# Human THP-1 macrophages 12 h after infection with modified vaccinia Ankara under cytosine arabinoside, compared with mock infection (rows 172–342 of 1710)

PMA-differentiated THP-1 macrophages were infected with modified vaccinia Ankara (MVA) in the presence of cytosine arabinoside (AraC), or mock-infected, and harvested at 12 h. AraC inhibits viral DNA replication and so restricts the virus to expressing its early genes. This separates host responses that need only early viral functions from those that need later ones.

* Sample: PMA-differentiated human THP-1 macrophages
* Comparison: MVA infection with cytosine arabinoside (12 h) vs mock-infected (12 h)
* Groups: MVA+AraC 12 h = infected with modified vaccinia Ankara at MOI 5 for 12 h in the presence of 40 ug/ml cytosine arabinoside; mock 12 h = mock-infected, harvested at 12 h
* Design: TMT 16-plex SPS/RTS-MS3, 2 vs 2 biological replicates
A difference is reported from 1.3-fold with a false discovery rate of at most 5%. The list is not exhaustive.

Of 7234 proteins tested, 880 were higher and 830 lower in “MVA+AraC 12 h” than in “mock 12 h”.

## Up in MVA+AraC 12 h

| Gene name | Name | Matched species | Factor | Same direction in |
| --- | --- | --- | --- | --- |
| MVA147 | EEV membrane protein | Vaccinia virus | 43-fold | 2/2 |
| MVA088 | DNA-directed RNA polymerase subunit | Vaccinia virus | 42-fold | 2/2 |
| MVA064 | 30k DNA binding phosphoprotein | Vaccinia virus | 42-fold | 2/2 |
| MVA093 | IMV heparin binding surface protein | Vaccinia virus | 41-fold | 2/2 |
| OPG190 | Protein OPG190 | Vaccinia virus | 41-fold | 2/2 |
| MVA144 | EEV glycoprotein | Vaccinia virus | 41-fold | 2/2 |
| OPG125 | Scaffold protein OPG125 | Vaccinia virus | 41-fold | 2/2 |
| OPG137 | Protein OPG137 | Vaccinia virus | 40-fold | 2/2 |
| OPG094 | Entry-fusion complex protein OPG094 | Vaccinia virus | 37-fold | 2/2 |
| MVA186R | Ankyrin repeat protein B18 | Vaccinia virus | 35-fold | 2/2 |
| ACAM3000_MVA_085 | Virion protein | Vaccinia virus | 35-fold | 2/2 |
| MVA131L | Virion membrane protein A21 | Vaccinia virus | 34-fold | 2/2 |
| OPG099 | Entry-fusion complex associated protein OPG095 | Vaccinia virus | 34-fold | 2/2 |
| MVA077L | Assembly protein G7 | Vaccinia virus | 33-fold | 2/2 |
| OPG118 | Early transcription factor 70 kDa subunit | Vaccinia virus | 32-fold | 2/2 |
| MVA162R | Protein A49 | Vaccinia virus | 29-fold | 2/2 |
| MVA099 | 16.9k structural protein | Vaccinia virus | 28-fold | 2/2 |
| MVA114 | Major core protein 4b | Vaccinia virus | 28-fold | 2/2 |
| NPH1 | Nucleoside triphosphatase I | Vaccinia virus | 27-fold | 2/2 |
| MVA091 | Protein tyrosine/serin phosphatase | Vaccinia virus | 27-fold | 2/2 |
| IFIT2 | Interferon-induced protein with tetratricopeptide repeats 2 | Homo sapiens | 26-fold | 2/2 |
| OPG057 | Envelope phospholipase OPG057 | Vaccinia virus | 25-fold | 2/2 |
| MVA138 | 14k membrane protein | Vaccinia virus | 23-fold | 2/2 |
| MVA067 | Putative 43.5k protein | Vaccinia virus | 23-fold | 2/2 |
| MVA107 | mRNA-decapping protein D10 | Vaccinia virus | 19-fold | 2/2 |
| OPG045 | Apoptosis regulator OPG045 | Vaccinia virus | 17-fold | 2/2 |
| MVA025 | DNA nicking-joining enzyme | Vaccinia virus | 16-fold | 2/2 |
| MVA020 | Fragment of 14k virulence factor | Vaccinia virus | 16-fold | 2/2 |
| MVA133R | Holliday junction resolvase | Vaccinia virus | 12-fold | 2/2 |
| PFN2 | Profilin-2 | Homo sapiens | 12-fold | 2/2 |
| DNAJB4 | DnaJ homolog subfamily B member 4 | Homo sapiens | 11-fold | 2/2 |
| CSRP2 | Cysteine and glycine-rich protein 2 | Homo sapiens | 10-fold | 2/2 |
| F10 | Coagulation factor X | Homo sapiens | 9.5-fold | 2/2 |
| PTGS2 | Prostaglandin G/H synthase 2 | Homo sapiens | 9.1-fold | 2/2 |
| CLK1 | Dual specificity protein kinase CLK1 | Homo sapiens | 8.7-fold | 2/2 |
| DNAH9 | Dynein axonemal heavy chain 9 | Homo sapiens | 7.7-fold | 2/2 |
| OPG040 | Superinfection exclusion protein | Vaccinia virus | 7.3-fold | 2/2 |
| OPG063 | Poly(A) polymerase catalytic subunit | Vaccinia virus | 7.1-fold | 2/2 |
| EPHA2 | Ephrin type-A receptor 2 | Homo sapiens | 7.1-fold | 2/2 |
| CCN2 | CCN family member 2 | Homo sapiens | 6.7-fold | 2/2 |
| IFIT3 | Interferon-induced protein with tetratricopeptide repeats 3 | Homo sapiens | 6.5-fold | 2/2 |
| HERC5 | E3 ISG15--protein ligase HERC5 | Homo sapiens | 6.4-fold | 2/2 |
| FLNA | Filamin-A | Homo sapiens | 5.1-fold | 2/2 |
| GPX3 | Glutathione peroxidase 3 | Homo sapiens | 5.1-fold | 2/2 |
| TMOD2 | Tropomodulin-2 | Homo sapiens | 4.7-fold | 2/2 |
| RSAD2 | S-adenosylmethionine-dependent nucleotide dehydratase RSAD2 | Homo sapiens | 4.7-fold | 2/2 |
| RRM2 | Ribonucleoside-diphosphate reductase subunit M2 | Homo sapiens | 4.6-fold | 2/2 |
| THBS4 | Thrombospondin-4 | Homo sapiens | 4.3-fold | 2/2 |
| FBLN1 | Fibulin-1 | Homo sapiens | 4.1-fold | 2/2 |
| DUSP1 | Dual specificity protein phosphatase 1 | Homo sapiens | 4.1-fold | 2/2 |
| EML5 | Echinoderm microtubule-associated protein-like 5 | Homo sapiens | 4.1-fold | 2/2 |
| HAL | Histidine ammonia-lyase | Homo sapiens | 4.1-fold | 2/2 |
| SLAMF7 | SLAM family member 7 | Homo sapiens | 4-fold | 2/2 |
| MVA175 | 21kDa protein | Vaccinia virus | 3.9-fold | 2/2 |
| COL1A2 | Collagen alpha-2(I) chain | Homo sapiens | 3.7-fold | 2/2 |
| CLEC3B | Tetranectin | Homo sapiens | 3.7-fold | 2/2 |
| TNC | Tenascin | Homo sapiens | 3.7-fold | 2/2 |
| IGF2 | Insulin-like growth factor 2 | Homo sapiens | 3.6-fold | 2/2 |
| OPG134 | Intermediate transcription factor 3 small subunit | Vaccinia virus | 3.6-fold | 2/2 |
| DNAH11 | Dynein axonemal heavy chain 11 | Homo sapiens | 3.6-fold | 2/2 |
| CTSG | Cathepsin G | Homo sapiens | 3.6-fold | 2/2 |
| MMP2 | 72 kDa type IV collagenase | Homo sapiens | 3.5-fold | 2/2 |
| CFI | Complement factor I | Homo sapiens | 3.5-fold | 2/2 |
| COL3A1 | Collagen alpha-1(III) chain | Homo sapiens | 3.5-fold | 2/2 |
| LMBRD2 | G-protein coupled receptor-associated protein LMBRD2 | Homo sapiens | 3.5-fold | 2/2 |
| SERPING1 | Plasma protease C1 inhibitor | Homo sapiens | 3.5-fold | 2/2 |
| HABP2 | Factor VII-activating protease | Homo sapiens | 3.4-fold | 2/2 |
| C4A | Complement C4-A | Homo sapiens | 3.4-fold | 2/2 |
| CPN1 | Carboxypeptidase N catalytic chain | Homo sapiens | 3.4-fold | 2/2 |
| TTC31 | Tetratricopeptide repeat protein 31 | Homo sapiens | 3.4-fold | 2/2 |
| OASL | 2'-5'-oligoadenylate synthase-like protein | Homo sapiens | 3.4-fold | 2/2 |
| SLPI | Antileukoproteinase | Homo sapiens | 3.4-fold | 2/2 |
| ISG20 | Interferon-stimulated gene 20 kDa protein | Homo sapiens | 3.3-fold | 2/2 |
| ADAMTS4 | A disintegrin and metalloproteinase with thrombospondin motifs 4 | Homo sapiens | 3.3-fold | 2/2 |
| TOP1 | DNA topoisomerase 1B | Vaccinia virus | 3.2-fold | 2/2 |
| TENT5A | Terminal nucleotidyltransferase 5A | Homo sapiens | 3.2-fold | 2/2 |
| GFOD1 | Glucose-fructose oxidoreductase domain-containing protein 1 | Homo sapiens | 3.1-fold | 2/2 |
| PRG4 | Proteoglycan 4 | Homo sapiens | 3.1-fold | 2/2 |
| SERPINF1 | Pigment epithelium-derived factor | Homo sapiens | 3-fold | 2/2 |
| PROS1 | Vitamin K-dependent protein S | Homo sapiens | 3-fold | 2/2 |
| COL1A1 | Collagen alpha-1(I) chain | Homo sapiens | 2.8-fold | 2/2 |
| TTN | Titin | Homo sapiens | 2.8-fold | 2/2 |
| POSTN | Periostin | Homo sapiens | 2.8-fold | 2/2 |
| IFIT1 | Antiviral innate immune response effector IFIT1 | Homo sapiens | 2.7-fold | 2/2 |
| MPO | Myeloperoxidase | Homo sapiens | 2.7-fold | 2/2 |
| TIMP2 | Metalloproteinase inhibitor 2 | Homo sapiens | 2.6-fold | 2/2 |

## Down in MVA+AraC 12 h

| Gene | Protein | Factor | Same direction in |
| --- | --- | --- | --- |
| ZNF385A | Zinc finger protein 385A | 3.2-fold | 2/2 |
| C1orf198 | Uncharacterized protein C1orf198 | 3.1-fold | 2/2 |
| SORL1 | Sortilin-related receptor | 3.1-fold | 2/2 |
| CHST15 | Carbohydrate sulfotransferase 15 | 3.1-fold | 2/2 |
| ZNF217 | Zinc finger protein 217 | 3.1-fold | 2/2 |
| RGCC | Regulator of cell cycle RGCC | 3.1-fold | 2/2 |
| RNF8 | E3 ubiquitin-protein ligase RNF8 | 3.1-fold | 2/2 |
| CEMIP | Cell migration-inducing and hyaluronan-binding protein | 3-fold | 2/2 |
| CYP19A1 | Aromatase | 3-fold | 2/2 |
| TRIM13 | E3 ubiquitin-protein ligase TRIM13 | 3-fold | 2/2 |
| CALCOCO2 | Calcium-binding and coiled-coil domain-containing protein 2 | 3-fold | 2/2 |
| COL6A2 | Collagen alpha-2(VI) chain | 2.9-fold | 2/2 |
| HMOX1 | Heme oxygenase 1 | 2.9-fold | 2/2 |
| CCDC137 | Coiled-coil domain-containing protein 137 | 2.9-fold | 2/2 |
| MLX | Max-like protein X | 2.9-fold | 2/2 |
| ZCCHC9 | Zinc finger CCHC domain-containing protein 9 | 2.9-fold | 2/2 |
| GPC3 | Glypican-3 | 2.9-fold | 2/2 |
| LRP10 | Low-density lipoprotein receptor-related protein 10 | 2.9-fold | 2/2 |
| MRC2 | C-type mannose receptor 2 | 2.8-fold | 2/2 |
| THAP11 | THAP domain-containing protein 11 | 2.8-fold | 2/2 |
| BCOR | BCL-6 corepressor | 2.8-fold | 2/2 |
| SMTN | Smoothelin | 2.8-fold | 2/2 |
| MCL1 | Induced myeloid leukemia cell differentiation protein Mcl-1 | 2.8-fold | 2/2 |
| CHI3L1 | Chitinase-3-like protein 1 | 2.8-fold | 2/2 |
| RBIS | Ribosomal biogenesis factor | 2.7-fold | 2/2 |
| RUNDC1 | RUN domain-containing protein 1 | 2.7-fold | 2/2 |
| TPGS1 | Tubulin polyglutamylase complex subunit 1 | 2.7-fold | 2/2 |
| CASP2 | Caspase-2 | 2.7-fold | 2/2 |
| CD93 | Complement component C1q receptor | 2.6-fold | 2/2 |
| PHLDA2 | Pleckstrin homology-like domain family A member 2 | 2.6-fold | 2/2 |
| PYGO2 | Pygopus homolog 2 | 2.6-fold | 2/2 |
| TNIP1 | TNFAIP3-interacting protein 1 | 2.6-fold | 2/2 |
| CEBPG | CCAAT/enhancer-binding protein gamma | 2.6-fold | 2/2 |
| NFIL3 | Nuclear factor interleukin-3-regulated protein | 2.6-fold | 2/2 |
| GGA2 | ADP-ribosylation factor-binding protein GGA2 | 2.6-fold | 2/2 |
| PRR14L | Protein PRR14L | 2.6-fold | 2/2 |
| NRGN | Neurogranin | 2.6-fold | 2/2 |
| IFNGR1 | Interferon gamma receptor 1 | 2.6-fold | 2/2 |
| MMP12 | Macrophage metalloelastase | 2.5-fold | 2/2 |
| DNAJC15 | DnaJ homolog subfamily C member 15 | 2.5-fold | 2/2 |
| CLN5 | Bis(monoacylglycero)phosphate synthase CLN5 | 2.5-fold | 2/2 |
| ZFP36L2 | mRNA decay activator protein ZFP36L2 | 2.5-fold | 2/2 |
| EID1 | EP300-interacting inhibitor of differentiation 1 | 2.5-fold | 2/2 |
| USP1 | Ubiquitin carboxyl-terminal hydrolase 1 | 2.5-fold | 2/2 |
| STK40 | Serine/threonine-protein kinase 40 | 2.5-fold | 2/2 |
| RBM23 | Probable RNA-binding protein 23 | 2.5-fold | 2/2 |
| GPC1 | Glypican-1 | 2.5-fold | 2/2 |
| ZBED6 | Zinc finger BED domain-containing protein 6 | 2.5-fold | 2/2 |
| ITGB7 | Integrin beta-7 | 2.5-fold | 2/2 |
| RXRA | Retinoic acid receptor RXR-alpha | 2.5-fold | 2/2 |
| CPD | Carboxypeptidase D | 2.5-fold | 2/2 |
| SPI1 | Transcription factor PU.1 | 2.5-fold | 2/2 |
| SMPD1 | Sphingomyelin phosphodiesterase | 2.4-fold | 2/2 |
| MEA1 | Male-enhanced antigen 1 | 2.4-fold | 2/2 |
| ZBTB33 | Transcriptional regulator Kaiso | 2.4-fold | 2/2 |
| LPL | Lipoprotein lipase | 2.4-fold | 2/2 |
| TSPYL1 | Testis-specific Y-encoded-like protein 1 | 2.4-fold | 2/2 |
| SPDL1 | Protein Spindly | 2.4-fold | 2/2 |
| DUSP4 | Dual specificity protein phosphatase 4 | 2.4-fold | 2/2 |
| PLAU | Urokinase-type plasminogen activator | 2.4-fold | 2/2 |
| SLX9 | Ribosome biogenesis protein SLX9 homolog | 2.3-fold | 2/2 |
| LILRB4 | Leukocyte immunoglobulin-like receptor subfamily B member 4 | 2.3-fold | 2/2 |
| MAF1 | Repressor of RNA polymerase III transcription MAF1 homolog | 2.3-fold | 2/2 |
| CXCL8 | Interleukin-8 | 2.3-fold | 2/2 |
| TSC22D1 | TSC22 domain family protein 1 | 2.3-fold | 2/2 |
| PROSER3 | Proline and serine-rich protein 3 | 2.3-fold | 2/2 |
| JARID2 | Protein Jumonji | 2.3-fold | 2/2 |
| MAMLD1 | Mastermind-like domain-containing protein 1 | 2.3-fold | 2/2 |
| ALAS1 | 5-aminolevulinate synthase, non-specific, mitochondrial | 2.3-fold | 2/2 |
| ITPRIPL2 | Inositol 1,4,5-trisphosphate receptor-interacting protein-like 2 | 2.3-fold | 2/2 |
| EMILIN2 | EMILIN-2 | 2.3-fold | 2/2 |
| RESF1 | Retroelement silencing factor 1 | 2.3-fold | 2/2 |
| CTSB | Cathepsin B | 2.3-fold | 2/2 |
| NEU1 | Sialidase-1 | 2.3-fold | 2/2 |
| LBH | Protein LBH | 2.3-fold | 2/2 |
| MARCHF6 | E3 ubiquitin-protein ligase MARCHF6 | 2.2-fold | 2/2 |
| KLHL12 | Kelch-like protein 12 | 2.2-fold | 2/2 |
| LRRC42 | Leucine-rich repeat-containing protein 42 | 2.2-fold | 2/2 |
| SDC2 | Syndecan-2 | 2.2-fold | 2/2 |
| IRF2BP2 | Interferon regulatory factor 2-binding protein 2 | 2.2-fold | 2/2 |
| MORF4L1 | Mortality factor 4-like protein 1 | 2.2-fold | 2/2 |
| ATP6AP2 | Renin receptor | 2.2-fold | 2/2 |
| RPS19BP1 | Active regulator of SIRT1 | 2.2-fold | 2/2 |
| HMG20B | SWI/SNF-related matrix-associated actin-dependent regulator of chromatin subfamily E member 1-related | 2.2-fold | 2/2 |
| TGOLN2 | Trans-Golgi network integral membrane protein 2 | 2.2-fold | 2/2 |